# qkr58E-3 QKR58E-3 in Drosophila melanogaster

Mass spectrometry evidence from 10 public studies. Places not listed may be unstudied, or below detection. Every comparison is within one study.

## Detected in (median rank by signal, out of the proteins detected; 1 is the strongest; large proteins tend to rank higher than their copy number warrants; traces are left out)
• testis — #1400 of 5700 (1 study)
• S2R+ cells — #2000 of 4200 (1 study)
• head — #2700 of 5300 (3 studies, 2700 to 2800)
• prepupa — #3900 of 6900 (1 study)

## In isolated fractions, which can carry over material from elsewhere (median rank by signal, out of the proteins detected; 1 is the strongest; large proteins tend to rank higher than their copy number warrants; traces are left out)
• Kc167 cells, nucleus — #970 of 3600 (1 study)
• S2 cells, lipid droplets — #1100 of 4100 (1 study)

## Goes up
• Drosophila S2R+ cells | Fl(2)d knockdown vs lacZ control knockdown | 1.8x (n=4)
• Drosophila S2R+ cells | Virilizer knockdown vs lacZ control knockdown | 1.6x (n=4)

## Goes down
• whole third instar Drosophila melanogaster larvae | heterozygous dilp1 mutation vs mtDNA mutator alone | 1.5x (n=4)
• whole third instar Drosophila melanogaster larvae | heterozygous tim14 mutation vs mtDNA mutator alone | 1.9x (n=4)

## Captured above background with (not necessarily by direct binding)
• nucleic acid affinity pull-downs from lysates of Drosophila melanogaster S2 cells | poly(A:U) vs poly(U) | 49x (n=3)